Proteins co-immunoprecipitated with DDX5 from Sindbis virus-infected human HCT116 cells

Sindbis virus is a positive-strand RNA alphavirus; here HCT116 colorectal carcinoma cells were infected with a GFP-expressing strain for 24 hours. Upon infection, the DEAD-box RNA helicase DDX5, normally nuclear, moves partly to the cytoplasm where it associates with viral RNA. Endogenous DDX5 was immunoprecipitated from infected-cell lysates and compared with a non-specific rabbit IgG pull-down from the same cells. Lysates were DNase- but not RNase-treated, so RNA-bridged associations are included.

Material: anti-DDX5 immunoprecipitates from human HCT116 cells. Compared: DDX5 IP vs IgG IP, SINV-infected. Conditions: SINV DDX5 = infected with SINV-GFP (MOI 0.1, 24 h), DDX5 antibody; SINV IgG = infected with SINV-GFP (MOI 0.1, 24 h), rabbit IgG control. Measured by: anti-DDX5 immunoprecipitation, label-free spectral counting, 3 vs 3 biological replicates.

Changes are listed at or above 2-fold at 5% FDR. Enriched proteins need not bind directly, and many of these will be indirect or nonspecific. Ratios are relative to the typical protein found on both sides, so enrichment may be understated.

Of 799 proteins compared, 227 were enriched.

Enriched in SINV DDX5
DDX5 (Probable ATP-dependent RNA helicase DDX5): 340×, 3/3 agree, q=0.002; DDX21 (Nucleolar RNA helicase 2): 56×, 3/3 agree, q=0.009; YBX1 (Y-box-binding protein 1): 47×, 3/3 agree, q=0.01; RPL6 (Large ribosomal subunit protein eL6): 44×, 3/3 agree, q=0.004; RPS6 (Small ribosomal subunit protein eS6): 27×, 3/3 agree, q=0.03; NOP56 (Nucleolar protein 56): 26×, 3/3 agree, q=0.008; PABPC1/PABPC4 (Polyadenylate-binding protein 1): 25×, 3/3 agree, q=0.03; RPL17 (Large ribosomal subunit protein uL22): 24×, 3/3 agree, q=0.01; RPL18A (Large ribosomal subunit protein eL20): 24×, 3/3 agree, q=0.02; RPL7 (Large ribosomal subunit protein uL30): 24×, 3/3 agree, q=0.03; RPS4X (Small ribosomal subunit protein eS4, X isoform): 23×, 3/3 agree, q=0.04; RPS27A (Ubiquitin-ribosomal protein eS31 fusion protein): 22×, 3/3 agree, q=0.008; NOP2 (28S rRNA (cytosine(4447)-C(5))-methyltransferase): 20×, 3/3 agree, q=0.03; RPL13A (Large ribosomal subunit protein uL13): 20×, 3/3 agree, q=0.02; RPL10A (Large ribosomal subunit protein uL1): 20×, 3/3 agree, q=0.04; RPL10/RPL10L (Large ribosomal subunit protein uL16): 19×, 3/3 agree, q=0.04; TOP1 (DNA topoisomerase 1): 18×, 3/3 agree, q=0.008; NAT10 (RNA cytidine acetyltransferase): 18×, 3/3 agree, q=0.008; RPL30 (Large ribosomal subunit protein eL30): 17×, 3/3 agree, q=0.02; RPS11 (Small ribosomal subunit protein uS17): 17×, 3/3 agree, q=0.04; RPS7 (Small ribosomal subunit protein eS7): 16×, 3/3 agree, q=0.009; HSP90AA1 (Heat shock protein HSP 90-alpha): 16×, 3/3 agree, q=0.04; RPLP0/RPLP0P6 (Large ribosomal subunit protein uL10): 15×, 3/3 agree, q=0.05; RPL27 (Large ribosomal subunit protein eL27): 14×, 3/3 agree, q=0.01; RSL1D1 (Ribosomal L1 domain-containing protein 1): 14×, 3/3 agree, q=0.05; RPL12 (Large ribosomal subunit protein uL11): 14×, 3/3 agree, q=0.04; RPL27A (Large ribosomal subunit protein uL15): 14×, 3/3 agree, q=0.01.
DDX24 (ATP-dependent RNA helicase DDX24): 14×, 3/3 agree, q=0.01; RPS9 (Small ribosomal subunit protein uS4): 14×, 3/3 agree, q=0.02; RPS16 (Small ribosomal subunit protein uS9): 13×, 3/3 agree, q=0.04; SLC25A5 (ADP/ATP translocase 2): 12×, 3/3 agree, q=0.04; DHX9 (ATP-dependent RNA helicase A): 12×, 3/3 agree, q=0.04; RPL23 (Large ribosomal subunit protein uL14): 12×, 3/3 agree, q=0.04; RPL36A (Large ribosomal subunit protein eL42): 12×, 3/3 agree, q=0.02; PFKP (ATP-dependent 6-phosphofructokinase, platelet type): 11×, 3/3 agree, q=0.02; KPNA2 (Importin subunit alpha-1): 11×, 3/3 agree, q=0.02; RACK1 (Small ribosomal subunit protein RACK1): 11×, 3/3 agree, q=0.03; SRSF2 (Serine/arginine-rich splicing factor 2): 10×, 3/3 agree, q=0.02; XRCC6 (X-ray repair cross-complementing protein 6): 9.5×, 3/3 agree, q=0.03; LUC7L2 (Putative RNA-binding protein Luc7-like 2): 9.5×, 3/3 agree, q=0.03; ILF3 (Interleukin enhancer-binding factor 3): 9.3×, 3/3 agree, q=0.05; RPS24 (Small ribosomal subunit protein eS24): 9.2×, 3/3 agree, q=0.03; FBL (rRNA 2'-O-methyltransferase fibrillarin): 9.2×, 3/3 agree, q=0.05; RPS17 (Small ribosomal subunit protein eS17): 9.1×, 3/3 agree, q=0.05; HNRNPUL1 (Heterogeneous nuclear ribonucleoprotein U-like protein 1): 9×, 3/3 agree, q=0.03; RPS27/RPS27L (Small ribosomal subunit protein eS27): 9×, 3/3 agree, q=0.03; RPL32 (Large ribosomal subunit protein eL32): 8.6×, 3/3 agree, q=0.03; EPRS1 (Bifunctional glutamate/proline--tRNA ligase): 8.5×, 3/3 agree, q=0.03; ATP5F1A (ATP synthase F(1) complex subunit alpha, mitochondrial): 8.4×, 3/3 agree, q=0.05; FASN (Fatty acid synthase): 7.8×, 3/3 agree, q=0.04; H1-10 (Histone H1.10): 7.5×, 3/3 agree, q=0.04; LRPPRC (Leucine-rich PPR motif-containing protein, mitochondrial): 7.4×, 3/3 agree, q=0.04; RPS20 (Small ribosomal subunit protein uS10): 7.3×, 3/3 agree, q=0.04; RBM25 (RNA-binding protein 25): 7.2×, 3/3 agree, q=0.04.
RBM39 (RNA-binding protein 39): 6.9×, 3/3 agree, q=0.05; NOC3L (Nucleolar complex protein 3 homolog): 6.7×, 3/3 agree, q=0.05; HNRNPF (Heterogeneous nuclear ribonucleoprotein F): 6.7×, 3/3 agree, q=0.04; H1-2 (Histone H1.2): 4.6×, 3/3 agree, q=0.03; HNRNPU (Heterogeneous nuclear ribonucleoprotein U): 3×, 3/3 agree, q=0.04; RPL8 (Large ribosomal subunit protein uL2): 2.6×, 3/3 agree, q=0.03.

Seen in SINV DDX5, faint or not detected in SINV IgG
HSPA8 (Heat shock cognate 71 kDa protein): 3/3 replicates; SRRM2 (Serine/arginine repetitive matrix protein 2): 3/3 replicates; RPL36 (Large ribosomal subunit protein eL36): 3/3 replicates; PNPT1 (Polyribonucleotide nucleotidyltransferase 1, mitochondrial): 3/3 replicates; RPL35 (Large ribosomal subunit protein uL29): 3/3 replicates; MKI67 (Proliferation marker protein Ki-67): 3/3 replicates; RPL21 (Large ribosomal subunit protein eL21): 3/3 replicates; RPLP2 (Large ribosomal subunit protein P2): 3/3 replicates; SRRM1 (Serine/arginine repetitive matrix protein 1): 3/3 replicates; RPS13 (Small ribosomal subunit protein uS15): 3/3 replicates; LYAR (Cell growth-regulating nucleolar protein): 3/3 replicates; RPL5 (Large ribosomal subunit protein uL18): 3/3 replicates; POP1 (Ribonucleases P/MRP protein subunit POP1): 3/3 replicates; SRP72 (Signal recognition particle subunit SRP72): 3/3 replicates; RRP1B (Ribosomal RNA processing protein 1 homolog B): 3/3 replicates; MYBBP1A (Myb-binding protein 1A): 3/3 replicates; BCLAF1 (Bcl-2-associated transcription factor 1): 3/3 replicates; HP1BP3 (Heterochromatin protein 1-binding protein 3): 3/3 replicates; RRP12 (RRP12-like protein): 3/3 replicates; YBX3 (Y-box-binding protein 3): 3/3 replicates; GNL3 (Guanine nucleotide-binding protein-like 3): 3/3 replicates; DHX30 (ATP-dependent RNA helicase DHX30): 3/3 replicates; RBMX (RNA-binding motif protein, X chromosome): 3/3 replicates; ATP5F1B (ATP synthase F(1) complex subunit beta, mitochondrial): 3/3 replicates; NUMA1 (Nuclear mitotic apparatus protein 1): 3/3 replicates; NOP58 (Nucleolar protein 58): 3/3 replicates; DHX15 (ATP-dependent RNA helicase DHX15): 3/3 replicates; PDCD11 (Protein RRP5 homolog): 3/3 replicates.
TOP2A (DNA topoisomerase 2-alpha): 3/3 replicates; IGF2BP3 (Insulin-like growth factor 2 mRNA-binding protein 3): 3/3 replicates; U2AF1 (Splicing factor U2AF 35 kDa subunit): 3/3 replicates; RBM28 (RNA-binding protein 28): 3/3 replicates; TRIP12 (E3 ubiquitin-protein ligase TRIP12): 3/3 replicates; SMARCA5 (SWI/SNF-related matrix-associated actin-dependent regulator of chromatin subfamily A member 5): 3/3 replicates; COPA (Coatomer subunit alpha): 3/3 replicates; SRSF3 (Serine/arginine-rich splicing factor 3): 3/3 replicates; EBNA1BP2 (Probable rRNA-processing protein EBP2): 3/3 replicates; RRBP1 (Ribosome-binding protein 1): 3/3 replicates; SRP68 (Signal recognition particle subunit SRP68): 3/3 replicates; RRS1 (Ribosome biogenesis regulatory protein homolog): 3/3 replicates; MATR3 (Matrin-3): 3/3 replicates; XRCC5 (X-ray repair cross-complementing protein 5): 3/3 replicates; NOP16 (Nucleolar protein 16): 3/3 replicates; PABPC4 (Polyadenylate-binding protein 4): 3/3 replicates; FXR1 (RNA-binding protein FXR1): 3/3 replicates; SRPK1 (SRSF protein kinase 1): 3/3 replicates; CCDC86 (Coiled-coil domain-containing protein 86): 3/3 replicates; SPATS2L (SPATS2-like protein): 3/3 replicates; BMS1 (Ribosome biogenesis protein BMS1 homolog): 3/3 replicates; SYNCRIP (Heterogeneous nuclear ribonucleoprotein Q): 3/3 replicates; U2AF2 (Splicing factor U2AF 65 kDa subunit): 3/3 replicates; DDX54 (ATP-dependent RNA helicase DDX54): 3/3 replicates; ATP2A2 (Sarcoplasmic/endoplasmic reticulum calcium ATPase 2): 3/3 replicates; MRPS22 (Small ribosomal subunit protein mS22): 3/3 replicates; GTPBP4 (GTP-binding protein 4): 3/3 replicates; THRAP3 (Thyroid hormone receptor-associated protein 3): 3/3 replicates.
PUF60 (Poly(U)-binding-splicing factor PUF60): 3/3 replicates; TUFM (Elongation factor Tu, mitochondrial): 3/3 replicates; DKC1 (H/ACA ribonucleoprotein complex subunit DKC1): 3/3 replicates; MCM7 (DNA replication licensing factor MCM7): 3/3 replicates; RPL35A (Large ribosomal subunit protein eL33): 3/3 replicates; KRR1 (KRR1 small subunit processome component homolog): 3/3 replicates; CAVIN1 (Caveolae-associated protein 1): 3/3 replicates; ATP1A1 (Sodium/potassium-transporting ATPase subunit alpha-1): 3/3 replicates; SRSF5 (Serine/arginine-rich splicing factor 5): 3/3 replicates; DNAJC9 (DnaJ homolog subfamily C member 9): 3/3 replicates; DDX18 (ATP-dependent RNA helicase DDX18): 3/3 replicates; FTSJ3 (pre-rRNA 2'-O-ribose RNA methyltransferase FTSJ3): 3/3 replicates; MRPS9 (Small ribosomal subunit protein uS9m): 3/3 replicates; RPL38 (Large ribosomal subunit protein eL38): 3/3 replicates; BRIX1 (Ribosome biogenesis protein BRX1 homolog): 3/3 replicates; DYNC1H1 (Cytoplasmic dynein 1 heavy chain 1): 3/3 replicates; PCBP1 (Poly(rC)-binding protein 1): 3/3 replicates; SNRNP200 (U5 small nuclear ribonucleoprotein 200 kDa helicase): 3/3 replicates; STAU1 (Double-stranded RNA-binding protein Staufen homolog 1): 3/3 replicates; NOM1 (Nucleolar MIF4G domain-containing protein 1): 3/3 replicates; DDX17 (Probable ATP-dependent RNA helicase DDX17): 3/3 replicates; PPAN (Suppressor of SWI4 1 homolog): 3/3 replicates; DDX10 (Probable ATP-dependent RNA helicase DDX10): 3/3 replicates; LARP1 (La-related protein 1): 3/3 replicates; RARS1 (Arginine--tRNA ligase, cytoplasmic): 3/3 replicates; SDAD1 (Protein SDA1 homolog): 3/3 replicates; NHP2 (H/ACA ribonucleoprotein complex subunit 2): 3/3 replicates; NIFK (MKI67 FHA domain-interacting nucleolar phosphoprotein): 3/3 replicates.
MRPS18B (Small ribosomal subunit protein mS40): 3/3 replicates; CCT3 (T-complex protein 1 subunit gamma): 3/3 replicates; UHRF1 (E3 ubiquitin-protein ligase UHRF1): 3/3 replicates; EIF4G1 (Eukaryotic translation initiation factor 4 gamma 1): 3/3 replicates; RRP1 (Ribosomal RNA processing protein 1 homolog A): 3/3 replicates; IGF2BP2 (Insulin-like growth factor 2 mRNA-binding protein 2): 3/3 replicates; FIP1L1 (Pre-mRNA 3'-end-processing factor FIP1): 3/3 replicates; TSR1 (Pre-rRNA-processing protein TSR1 homolog): 3/3 replicates; NSUN2 (RNA cytosine C(5)-methyltransferase NSUN2): 3/3 replicates; TUBA1C (Tubulin alpha-1C chain): 3/3 replicates; PRPF6 (Pre-mRNA-processing factor 6): 3/3 replicates; KRI1 (Protein KRI1 homolog): 3/3 replicates; RPF2 (Ribosome production factor 2 homolog): 3/3 replicates; PES1 (Pescadillo homolog): 3/3 replicates; HNRNPR (Heterogeneous nuclear ribonucleoprotein R): 3/3 replicates; PGAM5 (Serine/threonine-protein phosphatase PGAM5, mitochondrial): 3/3 replicates; NOL10 (Nucleolar protein 10): 3/3 replicates; RPL22L1 (Ribosomal protein eL22-like): 3/3 replicates; CCDC137 (Coiled-coil domain-containing protein 137): 3/3 replicates; MRPL11 (Large ribosomal subunit protein uL11m): 3/3 replicates; DDX56 (Probable ATP-dependent RNA helicase DDX56): 3/3 replicates; PRPF40A (Pre-mRNA-processing factor 40 homolog A): 3/3 replicates; FAM120A (Constitutive coactivator of PPAR-gamma-like protein 1): 3/3 replicates; MARS1 (Methionine--tRNA ligase, cytoplasmic): 3/3 replicates; RBM34 (RNA-binding protein 34): 3/3 replicates; DDX52 (Probable ATP-dependent RNA helicase DDX52): 3/3 replicates; BAG2 (BAG family molecular chaperone regulator 2): 3/3 replicates; RFC1 (Replication factor C subunit 1): 3/3 replicates.
SPATS2 (Spermatogenesis-associated serine-rich protein 2): 3/3 replicates; DNTTIP2 (Deoxynucleotidyltransferase terminal-interacting protein 2): 3/3 replicates; FAU (Ubiquitin-like FUBI-ribosomal protein eS30 fusion protein): 3/3 replicates; RPSA (Small ribosomal subunit protein uS2): 3/3 replicates; GNL2 (Nucleolar GTP-binding protein 2): 3/3 replicates; UPF1 (Regulator of nonsense transcripts 1): 3/3 replicates; PTCD3 (Small ribosomal subunit protein mS39): 3/3 replicates; BAZ1B (Tyrosine-protein kinase BAZ1B): 3/3 replicates; RPL22 (Large ribosomal subunit protein eL22): 3/3 replicates; SURF6 (Surfeit locus protein 6): 3/3 replicates; POLR1C (DNA-directed RNA polymerases I and III subunit RPAC1): 3/3 replicates; SART1 (U4/U6.U5 tri-snRNP-associated protein 1): 3/3 replicates; DDX47 (Probable ATP-dependent RNA helicase DDX47): 3/3 replicates; AP3D1 (AP-3 complex subunit delta-1): 3/3 replicates; CTCF (Transcriptional repressor CTCF): 3/3 replicates; PARP1 (Poly [ADP-ribose] polymerase 1): 3/3 replicates; FNBP4 (Formin-binding protein 4): 3/3 replicates; LUC7L3 (Luc7-like protein 3): 3/3 replicates; GTF3C1 (General transcription factor 3C polypeptide 1): 3/3 replicates; MCM4 (DNA replication licensing factor MCM4): 3/3 replicates; PPIG (Peptidyl-prolyl cis-trans isomerase G): 3/3 replicates; TCOF1 (Treacle protein): 3/3 replicates; SLTM (SAFB-like transcription modulator): 3/3 replicates; DARS1 (Aspartate--tRNA ligase, cytoplasmic): 3/3 replicates; CCT6A (T-complex protein 1 subunit zeta): 3/3 replicates; ESF1 (ESF1 homolog): 3/3 replicates; SMN1 (Survival motor neuron protein): 3/3 replicates; EIF6 (Eukaryotic translation initiation factor 6): 3/3 replicates.
MCM2 (DNA replication licensing factor MCM2): 3/3 replicates; ABCF2 (ATP-binding cassette sub-family F member 2): 3/3 replicates; COPB1 (Coatomer subunit beta): 3/3 replicates; FXR2 (RNA-binding protein FXR2): 3/3 replicates; RBM15 (RNA-binding protein 15): 3/3 replicates; MRTO4 (mRNA turnover protein 4 homolog): 3/3 replicates; RBBP4 (Histone-binding protein RBBP4): 3/3 replicates; MRPS34 (Small ribosomal subunit protein mS34): 3/3 replicates; LLPH (Protein LLP homolog): 3/3 replicates; RPN1 (Dolichyl-diphosphooligosaccharide--protein glycosyltransferase subunit 1): 3/3 replicates; RCN2 (Reticulocalbin-2): 3/3 replicates; PRPF19 (Pre-mRNA-processing factor 19): 3/3 replicates; DDX55 (ATP-dependent RNA helicase DDX55): 3/3 replicates; MEPCE (7SK snRNA methylphosphate capping enzyme): 3/3 replicates; GPATCH4 (G patch domain-containing protein 4): 3/3 replicates; CENPV (Centromere protein V): 3/3 replicates; MSH6 (DNA mismatch repair protein Msh6): 3/3 replicates; AHCTF1 (Protein ELYS): 3/3 replicates; SMARCA4 (SWI/SNF-related matrix-associated actin-dependent regulator of chromatin subfamily A member 4): 3/3 replicates; ELAVL1 (ELAV-like protein 1): 3/3 replicates; MRPL4 (Large ribosomal subunit protein uL4m): 3/3 replicates; SRSF7 (Serine/arginine-rich splicing factor 7): 3/3 replicates; NOP14 (Nucleolar protein 14): 3/3 replicates; DDX20 (Probable ATP-dependent RNA helicase DDX20): 3/3 replicates; SF3B2 (Splicing factor 3B subunit 2): 3/3 replicates; LARS1 (Leucine--tRNA ligase, cytoplasmic): 3/3 replicates; ERLIN1/ERLIN2 (Erlin-1): 3/3 replicates.

DDX5 is by far the most enriched protein, followed by the nucleolar helicase DDX21, the RNA-binding protein YBX1, and many ribosomal proteins and rRNA-processing factors such as NOP56, NOP2, NAT10 and fibrillarin, as well as PABPC1. Many of these are abundant RNA-binding proteins that can co-precipitate via RNA. The mitochondrial exoribonuclease PNPT1 is also recovered with DDX5.